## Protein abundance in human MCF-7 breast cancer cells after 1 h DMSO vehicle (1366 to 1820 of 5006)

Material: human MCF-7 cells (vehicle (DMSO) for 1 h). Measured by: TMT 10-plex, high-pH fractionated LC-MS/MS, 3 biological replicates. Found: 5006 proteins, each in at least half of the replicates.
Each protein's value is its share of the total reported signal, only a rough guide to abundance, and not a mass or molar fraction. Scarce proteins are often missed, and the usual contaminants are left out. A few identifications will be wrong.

| Rank | Gene name | Amount (%) |
| --- | --- | --- |
| 1366 | PPCS | 0.015 |
| 1367 | TPP2 | 0.015 |
| 1368 | NRBP1 | 0.015 |
| 1369 | RNF213 | 0.015 |
| 1370 | DYNLL1 | 0.015 |
| 1371 | ZC3H15 | 0.015 |
| 1372 | NDUFV2 | 0.015 |
| 1373 | KDM3B | 0.015 |
| 1374 | OXSR1 | 0.015 |
| 1375 | LUC7L3 | 0.015 |
| 1376 | GAR1 | 0.015 |
| 1377 | LSM7 | 0.015 |
| 1378 | RPRD1B | 0.015 |
| 1379 | DNAJA3 | 0.015 |
| 1380 | NSDHL | 0.015 |
| 1381 | FLOT1 | 0.015 |
| 1382 | SPTBN2 | 0.015 |
| 1383 | PPP6C | 0.015 |
| 1384 | GIGYF2 | 0.015 |
| 1385 | CHMP5 | 0.015 |
| 1386 | MRPL11 | 0.015 |
| 1387 | EXOC7 | 0.015 |
| 1388 | VAV2 | 0.015 |
| 1389 | MMUT | 0.015 |
| 1390 | CPT2 | 0.015 |
| 1391 | ATP5PF | 0.015 |
| 1392 | CD47 | 0.015 |
| 1393 | DYNLL2 | 0.015 |
| 1394 | NUP98 | 0.015 |
| 1395 | DYNLRB1 | 0.015 |
| 1396 | HMBS | 0.015 |
| 1397 | EHD1 | 0.015 |
| 1398 | DBN1 | 0.015 |
| 1399 | TBC1D23 | 0.015 |
| 1400 | TIGAR | 0.015 |
| 1401 | BCCIP | 0.015 |
| 1402 | ACAA2 | 0.015 |
| 1403 | HMGB3 | 0.015 |
| 1404 | BMS1 | 0.015 |
| 1405 | SNX27 | 0.015 |
| 1406 | AKAP8 | 0.015 |
| 1407 | EIF6 | 0.015 |
| 1408 | AP1M1 | 0.015 |
| 1409 | PTPN11 | 0.015 |
| 1410 | CTR9 | 0.015 |
| 1411 | CSTF3 | 0.015 |
| 1412 | RPS6KB1 | 0.015 |
| 1413 | LARP7 | 0.015 |
| 1414 | FAM83B | 0.015 |
| 1415 | DDI2 | 0.015 |
| 1416 | CCS | 0.015 |
| 1417 | CRABP1 | 0.015 |
| 1418 | TXNDC12 | 0.015 |
| 1419 | PRXL2A | 0.015 |
| 1420 | UBFD1 | 0.015 |
| 1421 | CSNK2A1 | 0.015 |
| 1422 | THOC3 | 0.015 |
| 1423 | ASMTL | 0.015 |
| 1424 | PPAT | 0.015 |
| 1425 | EWSR1 | 0.015 |
| 1426 | NXF1 | 0.014 |
| 1427 | RABEP2 | 0.014 |
| 1428 | MACROH2A2 | 0.014 |
| 1429 | PFDN1 | 0.014 |
| 1430 | EML4 | 0.014 |
| 1431 | PGRMC1 | 0.014 |
| 1432 | CTSA | 0.014 |
| 1433 | PITPNB | 0.014 |
| 1434 | CERT1 | 0.014 |
| 1435 | SEPHS1 | 0.014 |
| 1436 | EIF4E | 0.014 |
| 1437 | NAXE | 0.014 |
| 1438 | GYS1 | 0.014 |
| 1439 | COG4 | 0.014 |
| 1440 | PFKM | 0.014 |
| 1441 | C9orf78 | 0.014 |
| 1442 | CMBL | 0.014 |
| 1443 | HP1BP3 | 0.014 |
| 1444 | MYO5C | 0.014 |
| 1445 | CPSF3 | 0.014 |
| 1446 | SLC25A11 | 0.014 |
| 1447 | STX6 | 0.014 |
| 1448 | SEPTIN8 | 0.014 |
| 1449 | GYG1 | 0.014 |
| 1450 | CELSR2 | 0.014 |
| 1451 | ATP5F1D | 0.014 |
| 1452 | RFC4 | 0.014 |
| 1453 | PRPF31 | 0.014 |
| 1454 | HMGCL | 0.014 |
| 1455 | PARD6B | 0.014 |
| 1456 | TXNL1 | 0.014 |
| 1457 | LSM14B | 0.014 |
| 1458 | HSPBP1 | 0.014 |
| 1459 | IDH3B | 0.014 |
| 1460 | MPI | 0.014 |
| 1461 | HMGA1 | 0.014 |
| 1462 | CISD2 | 0.014 |
| 1463 | PCYT1A | 0.014 |
| 1464 | ATOX1 | 0.014 |
| 1465 | CCDC47 | 0.014 |
| 1466 | TIMM9 | 0.014 |
| 1467 | RPL29 | 0.014 |
| 1468 | FDXR | 0.014 |
| 1469 | SNX3 | 0.014 |
| 1470 | COPZ1 | 0.014 |
| 1471 | ATP2B1 | 0.014 |
| 1472 | NUP153 | 0.014 |
| 1473 | HTATIP2 | 0.014 |
| 1474 | GATAD2A | 0.014 |
| 1475 | OSTF1 | 0.014 |
| 1476 | GTF3C3 | 0.014 |
| 1477 | ROCK2 | 0.014 |
| 1478 | BPTF | 0.014 |
| 1479 | HINT2 | 0.014 |
| 1480 | RRP1B | 0.014 |
| 1481 | NUP160 | 0.014 |
| 1482 | PRKAG1 | 0.014 |
| 1483 | DDX20 | 0.014 |
| 1484 | PYCARD | 0.014 |
| 1485 | PLBD2 | 0.014 |
| 1486 | PAWR | 0.014 |
| 1487 | HDGFL2 | 0.014 |
| 1488 | SLC4A1AP | 0.014 |
| 1489 | ENO2 | 0.014 |
| 1490 | LAMTOR1 | 0.014 |
| 1491 | CARS1 | 0.014 |
| 1492 | ARF6 | 0.014 |
| 1493 | HAT1 | 0.014 |
| 1494 | MPST | 0.014 |
| 1495 | DHRS4 | 0.014 |
| 1496 | PHF5A | 0.014 |
| 1497 | GCC2 | 0.013 |
| 1498 | ATP6V1E1 | 0.013 |
| 1499 | RAVER1 | 0.013 |
| 1500 | TLE3 | 0.013 |
| 1501 | RMDN3 | 0.013 |
| 1502 | CRIP2 | 0.013 |
| 1503 | NDUFA4 | 0.013 |
| 1504 | PRPSAP2 | 0.013 |
| 1505 | ADI1 | 0.013 |
| 1506 | SEPTIN11 | 0.013 |
| 1507 | HSPA2 | 0.013 |
| 1508 | MYG1 | 0.013 |
| 1509 | MCTS1 | 0.013 |
| 1510 | FAM83H | 0.013 |
| 1511 | KLC2 | 0.013 |
| 1512 | DAZAP1 | 0.013 |
| 1513 | MLH1 | 0.013 |
| 1514 | SRPRB | 0.013 |
| 1515 | EFL1 | 0.013 |
| 1516 | HOOK1 | 0.013 |
| 1517 | CASP7 | 0.013 |
| 1518 | CUL1 | 0.013 |
| 1519 | SAMHD1 | 0.013 |
| 1520 | UFM1 | 0.013 |
| 1521 | MTA1 | 0.013 |
| 1522 | EIF4A2 | 0.013 |
| 1523 | SKIC8 | 0.013 |
| 1524 | PRKAA1 | 0.013 |
| 1525 | CRK | 0.013 |
| 1526 | MYO5B | 0.013 |
| 1527 | COPG2 | 0.013 |
| 1528 | PEPD | 0.013 |
| 1529 | DNAJC2 | 0.013 |
| 1530 | DCAF7 | 0.013 |
| 1531 | WASF2 | 0.013 |
| 1532 | RIDA | 0.013 |
| 1533 | ENY2 | 0.013 |
| 1534 | COPS3 | 0.013 |
| 1535 | REEP5 | 0.013 |
| 1536 | NEDD8 | 0.013 |
| 1537 | ZMYND8 | 0.013 |
| 1538 | PSMB3 | 0.013 |
| 1539 | DHX30 | 0.013 |
| 1540 | MTHFD2 | 0.013 |
| 1541 | MCCC1 | 0.013 |
| 1542 | RPL19 | 0.013 |
| 1543 | RHOT2 | 0.013 |
| 1544 | UBE2Z | 0.013 |
| 1545 | SYPL1 | 0.013 |
| 1546 | DDOST | 0.013 |
| 1547 | P4HA2 | 0.013 |
| 1548 | GRSF1 | 0.013 |
| 1549 | LSM6 | 0.013 |
| 1550 | NUP88 | 0.013 |
| 1551 | S100A6 | 0.013 |
| 1552 | NUFIP2 | 0.013 |
| 1553 | EIF1 | 0.013 |
| 1554 | ANXA1 | 0.013 |
| 1555 | CBS | 0.013 |
| 1556 | HDAC1 | 0.013 |
| 1557 | NSA2 | 0.013 |
| 1558 | CC2D1A | 0.013 |
| 1559 | MYO1D | 0.013 |
| 1560 | SETD3 | 0.013 |
| 1561 | PCNP | 0.013 |
| 1562 | RALA | 0.013 |
| 1563 | ABR | 0.013 |
| 1564 | SNW1 | 0.013 |
| 1565 | ATXN10 | 0.013 |
| 1566 | EPB41L1 | 0.013 |
| 1567 | ZYX | 0.013 |
| 1568 | HAGH | 0.013 |
| 1569 | KIFBP | 0.013 |
| 1570 | MRPS23 | 0.013 |
| 1571 | DHX29 | 0.013 |
| 1572 | ATAD3A | 0.013 |
| 1573 | SEC23B | 0.013 |
| 1574 | SPTLC1 | 0.013 |
| 1575 | PPT1 | 0.013 |
| 1576 | TBCC | 0.013 |
| 1577 | GREB1 | 0.013 |
| 1578 | RRP15 | 0.013 |
| 1579 | GFRA1 | 0.013 |
| 1580 | DAP3 | 0.013 |
| 1581 | MYCBP | 0.013 |
| 1582 | ATP5PB | 0.013 |
| 1583 | NCOA3 | 0.012 |
| 1584 | DPP7 | 0.012 |
| 1585 | PDCD6 | 0.012 |
| 1586 | GRWD1 | 0.012 |
| 1587 | RPS26 | 0.012 |
| 1588 | SH3BGRL3 | 0.012 |
| 1589 | ABHD11 | 0.012 |
| 1590 | FAM98B | 0.012 |
| 1591 | MAVS | 0.012 |
| 1592 | WASL | 0.012 |
| 1593 | SMU1 | 0.012 |
| 1594 | NCAPD2 | 0.012 |
| 1595 | GOLGA1 | 0.012 |
| 1596 | DIABLO | 0.012 |
| 1597 | SPATS2L | 0.012 |
| 1598 | ACAA1 | 0.012 |
| 1599 | GLS | 0.012 |
| 1600 | MVD | 0.012 |
| 1601 | GPX4 | 0.012 |
| 1602 | ZNRD2 | 0.012 |
| 1603 | DHX36 | 0.012 |
| 1604 | SCFD1 | 0.012 |
| 1605 | GCDH | 0.012 |
| 1606 | SLC35B2 | 0.012 |
| 1607 | SQSTM1 | 0.012 |
| 1608 | ATP5ME | 0.012 |
| 1609 | SMAP | 0.012 |
| 1610 | NAB2 | 0.012 |
| 1611 | PITPNA | 0.012 |
| 1612 | FAU | 0.012 |
| 1613 | BOP1 | 0.012 |
| 1614 | HECTD1 | 0.012 |
| 1615 | AK1 | 0.012 |
| 1616 | NELFCD | 0.012 |
| 1617 | PRDX4 | 0.012 |
| 1618 | OS9 | 0.012 |
| 1619 | XPO7 | 0.012 |
| 1620 | ARID1A | 0.012 |
| 1621 | CD2BP2 | 0.012 |
| 1622 | CLPB | 0.012 |
| 1623 | NDUFS2 | 0.012 |
| 1624 | EFHD2 | 0.012 |
| 1625 | EIF1AY | 0.012 |
| 1626 | TACSTD2 | 0.012 |
| 1627 | FAM136A | 0.012 |
| 1628 | PDCD10 | 0.012 |
| 1629 | PSME3IP1 | 0.012 |
| 1630 | TTLL12 | 0.012 |
| 1631 | SARS2 | 0.012 |
| 1632 | EIF4G3 | 0.012 |
| 1633 | EIF3K | 0.012 |
| 1634 | RELA | 0.012 |
| 1635 | ARF5 | 0.012 |
| 1636 | STX12 | 0.012 |
| 1637 | CRKL | 0.012 |
| 1638 | ATP1B1 | 0.012 |
| 1639 | SLC7A2 | 0.012 |
| 1640 | ANKFY1 | 0.012 |
| 1641 | EBNA1BP2 | 0.012 |
| 1642 | BSG | 0.012 |
| 1643 | PPIL1 | 0.012 |
| 1644 | NDUFA2 | 0.012 |
| 1645 | ARF4 | 0.012 |
| 1646 | CDK5RAP3 | 0.012 |
| 1647 | WDR77 | 0.012 |
| 1648 | NELFB | 0.012 |
| 1649 | ERBIN | 0.012 |
| 1650 | HSPB8 | 0.012 |
| 1651 | ESRP2 | 0.012 |
| 1652 | CCDC124 | 0.012 |
| 1653 | TACC2 | 0.012 |
| 1654 | NAA50 | 0.012 |
| 1655 | VPS33B | 0.012 |
| 1656 | METTL13 | 0.012 |
| 1657 | MRPS5 | 0.012 |
| 1658 | ADRM1 | 0.012 |
| 1659 | NOSIP | 0.012 |
| 1660 | DDX56 | 0.012 |
| 1661 | DCTPP1 | 0.012 |
| 1662 | RRS1 | 0.012 |
| 1663 | STRN3 | 0.012 |
| 1664 | PIP4K2C | 0.012 |
| 1665 | RBM27 | 0.012 |
| 1666 | GIPC1 | 0.012 |
| 1667 | WASH2P | 0.012 |
| 1668 | TK1 | 0.012 |
| 1669 | SEC23A | 0.012 |
| 1670 | BAG2 | 0.012 |
| 1671 | CD63 | 0.011 |
| 1672 | ZPR1 | 0.011 |
| 1673 | YBX1 | 0.011 |
| 1674 | LYPLAL1 | 0.011 |
| 1675 | CHMP3 | 0.011 |
| 1676 | CRYZ | 0.011 |
| 1677 | ZNF638 | 0.011 |
| 1678 | ESF1 | 0.011 |
| 1679 | SDSL | 0.011 |
| 1680 | SNX12 | 0.011 |
| 1681 | GSK3B | 0.011 |
| 1682 | LRSAM1 | 0.011 |
| 1683 | ATAD2 | 0.011 |
| 1684 | GNL2 | 0.011 |
| 1685 | NOC2L | 0.011 |
| 1686 | ABCF1 | 0.011 |
| 1687 | SLC12A2 | 0.011 |
| 1688 | CHORDC1 | 0.011 |
| 1689 | SLC25A1 | 0.011 |
| 1690 | TPBG | 0.011 |
| 1691 | GAPVD1 | 0.011 |
| 1692 | NUDCD2 | 0.011 |
| 1693 | BAIAP2L1 | 0.011 |
| 1694 | ENAH | 0.011 |
| 1695 | IRF2BPL | 0.011 |
| 1696 | HMGN2 | 0.011 |
| 1697 | NMT1 | 0.011 |
| 1698 | TRIR | 0.011 |
| 1699 | PTPN6 | 0.011 |
| 1700 | MAT2B | 0.011 |
| 1701 | KIF15 | 0.011 |
| 1702 | GMDS | 0.011 |
| 1703 | PLCB3 | 0.011 |
| 1704 | MRPS16 | 0.011 |
| 1705 | ZNF185 | 0.011 |
| 1706 | PIR | 0.011 |
| 1707 | HTT | 0.011 |
| 1708 | LZIC | 0.011 |
| 1709 | MRI1 | 0.011 |
| 1710 | L1RE1 | 0.011 |
| 1711 | AP3M1 | 0.011 |
| 1712 | NHLRC2 | 0.011 |
| 1713 | SYMPK | 0.011 |
| 1714 | TACC3 | 0.011 |
| 1715 | LNPEP | 0.011 |
| 1716 | PDLIM7 | 0.011 |
| 1717 | COIL | 0.011 |
| 1718 | PDE4DIP | 0.011 |
| 1719 | EXOC2 | 0.011 |
| 1720 | RAB11FIP1 | 0.011 |
| 1721 | WDR33 | 0.011 |
| 1722 | PTPRF | 0.011 |
| 1723 | LYPLA1 | 0.011 |
| 1724 | POLE3 | 0.011 |
| 1725 | ABI1 | 0.011 |
| 1726 | PTRHD1 | 0.011 |
| 1727 | CAPS | 0.011 |
| 1728 | GOLPH3L | 0.011 |
| 1729 | MAIP1 | 0.011 |
| 1730 | ERC1 | 0.011 |
| 1731 | SRRM1 | 0.011 |
| 1732 | EEF1E1 | 0.011 |
| 1733 | PML | 0.011 |
| 1734 | HEXIM1 | 0.011 |
| 1735 | GTF3C1 | 0.011 |
| 1736 | CYC1 | 0.011 |
| 1737 | POLR2B | 0.011 |
| 1738 | NUP85 | 0.011 |
| 1739 | CAB39 | 0.011 |
| 1740 | TRMT112 | 0.011 |
| 1741 | RFC2 | 0.011 |
| 1742 | IK | 0.011 |
| 1743 | PTGR1 | 0.011 |
| 1744 | MAP2K1 | 0.011 |
| 1745 | LAMP2 | 0.011 |
| 1746 | TSR1 | 0.011 |
| 1747 | MCMBP | 0.011 |
| 1748 | CPT1A | 0.011 |
| 1749 | STK39 | 0.011 |
| 1750 | SNRNP40 | 0.011 |
| 1751 | SNAP29 | 0.011 |
| 1752 | PPP1R9B | 0.011 |
| 1753 | UBXN4 | 0.011 |
| 1754 | ZRANB2 | 0.011 |
| 1755 | USP47 | 0.011 |
| 1756 | RBM12B | 0.011 |
| 1757 | PDHX | 0.011 |
| 1758 | ABRACL | 0.011 |
| 1759 | TBC1D9B | 0.011 |
| 1760 | RAB8A | 0.011 |
| 1761 | IMPDH1 | 0.011 |
| 1762 | PAPOLA | 0.011 |
| 1763 | ABCF3 | 0.011 |
| 1764 | SQOR | 0.011 |
| 1765 | RHEB | 0.011 |
| 1766 | PFDN4 | 0.011 |
| 1767 | CKMT1A | 0.011 |
| 1768 | ATP6V0A1 | 0.011 |
| 1769 | EMG1 | 0.011 |
| 1770 | ARL8A | 0.011 |
| 1771 | WDR18 | 0.011 |
| 1772 | SMARCC1 | 0.011 |
| 1773 | THBS1 | 0.011 |
| 1774 | PLRG1 | 0.011 |
| 1775 | SMARCD2 | 0.011 |
| 1776 | ERAP1 | 0.011 |
| 1777 | SF3B4 | 0.011 |
| 1778 | PAXX | 0.01 |
| 1779 | GTF3C5 | 0.01 |
| 1780 | NIF3L1 | 0.01 |
| 1781 | PUS1 | 0.01 |
| 1782 | ZMYM2 | 0.01 |
| 1783 | SDF4 | 0.01 |
| 1784 | GPHN | 0.01 |
| 1785 | SCARB1 | 0.01 |
| 1786 | HBS1L | 0.01 |
| 1787 | NUP54 | 0.01 |
| 1788 | BIRC6 | 0.01 |
| 1789 | PAPSS1 | 0.01 |
| 1790 | ECE1 | 0.01 |
| 1791 | ARHGEF1 | 0.01 |
| 1792 | PRKACA | 0.01 |
| 1793 | TRIM24 | 0.01 |
| 1794 | EPM2AIP1 | 0.01 |
| 1795 | BAIAP2 | 0.01 |
| 1796 | NAA10 | 0.01 |
| 1797 | CPNE1 | 0.01 |
| 1798 | NME1 | 0.01 |
| 1799 | BRIP1 | 0.01 |
| 1800 | SNRPC | 0.01 |
| 1801 | COTL1 | 0.01 |
| 1802 | F11R | 0.01 |
| 1803 | H1-0 | 0.01 |
| 1804 | GFUS | 0.01 |
| 1805 | CIAO1 | 0.01 |
| 1806 | PGP | 0.01 |
| 1807 | GGH | 0.01 |
| 1808 | LPP | 0.01 |
| 1809 | TES | 0.01 |
| 1810 | VPS25 | 0.01 |
| 1811 | ZC3H14 | 0.01 |
| 1812 | ATG3 | 0.01 |
| 1813 | ARPC3 | 0.01 |
| 1814 | COMMD3 | 0.01 |
| 1815 | CMPK1 | 0.01 |
| 1816 | UBR7 | 0.01 |
| 1817 | EXOSC9 | 0.01 |
| 1818 | EML2 | 0.01 |
| 1819 | CLPP | 0.01 |
| 1820 | AKAP13 | 0.01 |